== Bcl2l11 (Bcl-2-like protein 11) in Mus musculus ==

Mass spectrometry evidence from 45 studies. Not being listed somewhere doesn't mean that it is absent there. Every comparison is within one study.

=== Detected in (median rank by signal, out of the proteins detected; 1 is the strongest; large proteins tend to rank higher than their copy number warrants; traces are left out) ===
• liver-recruited macrophages  no. 2500 of 4600 (1 study)
• hepatoma cells  no. 3600 of 8600 (1 study)
• neural progenitor cells  no. 3300 of 6300 (1 study)
• Hepa 1-6 cells  no. 3700 of 7800 (1 study)
• activated splenocytes  no. 3100 of 5000 (1 study)
• CD8+ T cells  no. 3600 of 6600 (7 studies, 1700 to 4300)
• immortalized bone marrow-derived macrophages  no. 3600 of 6300 (1 study)
• late 2-cell embryo  no. 3300 of 5200 (2 studies, 3100 to 3400)
• CD4+ T cells  no. 4000 of 7100 (5 studies, 3700 to 4300)
• late 1-cell embryo  no. 3600 of 5200 (2 studies, 3400 to 3800)
• hematopoietic progenitor cells  no. 4300 of 6600 (1 study)
• anterior presomitic mesoderm  no. 4800 of 7800 (1 study)
• bone marrow-derived macrophages  no. 4500 of 6500 (3 studies, 2700 to 5400)
• somites  no. 5100 of 7800 (1 study)
• lymph node T cells  no. 4800 of 7000 (1 study)
• posterior presomitic mesoderm  no. 5200 of 7800 (1 study)
• spleen  no. 5500 of 8800 (2 studies, 5400 to 5600)
• spinal cord macrophages  no. 5500 of 8400 (1 study)
• thymus  no. 5400 of 8000 (1 study)

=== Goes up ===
• activated vs naive, in primary B cells from mouse lymph nodes: 4.1x (n=3)
• anti-CD40 (40 h) vs naive, in B cells purified from lymph nodes of adult C57BL/6 mice: 2.2x (n=3)
• anti-CD40 + IL-4 (40 h) vs naive, in B cells purified from lymph nodes of adult C57BL/6 mice: 1.9x (n=3)
• anti-IgM (40 h) vs naive, in B cells purified from lymph nodes of adult C57BL/6 mice: 4.6x (n=3)
• anti-IgM + anti-CD40 (40 h) vs naive, in B cells purified from lymph nodes of adult C57BL/6 mice: 2.1x (n=3); this study has 2 more such comparisons
• Usp30 knockout vs wild type, IL-2 maintained, in in vitro activated cytotoxic T lymphocytes from mouse, maintained in IL-2: 3.5x (n=4)
• Usp30 knockout vs wild type, both restimulated with anti-CD3 for 4.5 h, in in vitro activated cytotoxic T lymphocytes from mouse, maintained in IL-2: 2x (n=4)
• Usp30 knockout vs wild type, both restimulated with anti-CD3 for 4.5 h plus cycloheximide, in in vitro activated cytotoxic T lymphocytes from mouse, maintained in IL-2: 4.3x (n=4)
• 6-AN/Cys@ZIF-8 (24 h) vs untreated, in mouse Hepa1-6 hepatoma cells: 2.7x (n=4)
• day 4 neutrophils vs day 0 progenitors, control cells, in neutrophils differentiated from mouse Hoxb8 cells for 4 days vs mouse Hoxb8 cell-derived progenitors, before differentiation: 1.7x (n=3)
• LPS (24 h) vs untreated, in wild type cells, in immortalized adult-derived mouse microglial (IMG) cells: 1.5x (n=3)
• LPS (24 h) vs untreated, in MARCKS knockout cells, in immortalized mouse macrophages with CRISPR MARCKS knockout: 4.3x (n=3)
• osmotic stress (sucrose 450 mosm/L, 24 h) vs control medium, both mock transfected, in mouse embryonic fibroblast (MEF) cells: quantified only in mock osmotic (n=5)
• osmotic stress (sucrose 450 mosm/L, 24 h) vs control medium, both Bpgm knockdown, in mouse embryonic fibroblast (MEF) cells: quantified only in siBPGM osmotic (n=5)
• tirapazamine-resistant subline (kept in 5 µM tirapazamine) vs parental line, in mouse MH22a hepatoma cells: 1.6x (n=3)
• fluvastatin pre-treatment vs none, both LPS + IL-4 in normal medium, in splenic B cells from adult C57BL/6J mice: 1.8x (n=4)
• hypoxia vs normoxia, wild type, in murine T cells: 1.5x (n=4)

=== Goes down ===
• adenine-induced chronic kidney disease vs control diet, both vehicle-treated, in tibial bone marrow of adult male C57BL/6JCrl mice: 1.6x (n=5)
• CD3/CD28 activation for 48 h vs non-stimulated, empty vector, in primary CD4+ T cells from mice transduced with an empty vector: 1.5x (n=4)
• CD3/CD28 stimulation for 48 h vs not stimulated, Foxk1 knockout, in CD8+ T cells from wild-type mice: 2.3x (n=4)
• wild-type C. rodentium-attached cells (6 dpi) vs uninfected, in EpCAM+ colonic epithelial cells sorted from distal colon of C57BL/6 mice: 2.1x (n=3)
• CRM12 C. rodentium-attached cells (6 dpi) vs uninfected, in EpCAM+ colonic epithelial cells sorted from distal colon of C57BL/6 mice: 1.7x (n=3)
• cycloheximide vs none, during 4.5 h anti-CD3 restimulation, wild type, in in vitro activated cytotoxic T lymphocytes from mouse, maintained in IL-2: 2.4x (n=4)
• CCDC134 knockout vs control sgRen, in Hoxb8-immortalized myeloid progenitors from C57BL/6 mice differentiated into macrophages in culture: 1.6x (n=4)
• pathogenic Th2 (TSLP + anti-GITR) vs classical Th2 polarisation, in HDAC1 knockout cells, in in vitro polarised CD4+ T cells from spleen and lymph nodes of mice: 2x (n=4)
• HDAC1 knockout vs wild type, under pathogenic Th2 polarisation, in in vitro polarised CD4+ T cells from spleen and lymph nodes of mice: 1.8x (n=3)

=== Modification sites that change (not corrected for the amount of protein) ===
• S73 phosphorylation (O54918): insulin stimulation vs no insulin, both untreated, in 3T3-L1 adipocytes differentiated in culture from fibroblasts: 9.9x higher (n=4)
• S73 phosphorylation (O54918): insulin (100 nM, 10 min) vs no insulin, in control cells, in mouse 3T3-L1 adipocytes differentiated in culture: 8.6x higher (n=6)
• S73 phosphorylation (O54918): insulin (100 nM, 10 min) vs no insulin, in dexamethasone-treated cells, in mouse 3T3-L1 adipocytes differentiated in culture: 15x higher (n=4)
• S73 phosphorylation (O54918): insulin (100 nM, 10 min) vs no insulin, in TNF-treated cells, in mouse 3T3-L1 adipocytes differentiated in culture: 6.8x higher (n=4)
• S73 phosphorylation (O54918): insulin (100 nM, 10 min) vs no insulin, in MPQ-treated cells, in mouse 3T3-L1 adipocytes differentiated in culture: 13x higher (n=4); this study has 3 more such comparisons
• S73 phosphorylation (O54918): HBSS starvation (1 h) vs fed DMEM, in ULK1-re-expressing cells, in ULK1/ULK2 double knockout mouse embryonic fibroblasts: 3.6x lower (n=5)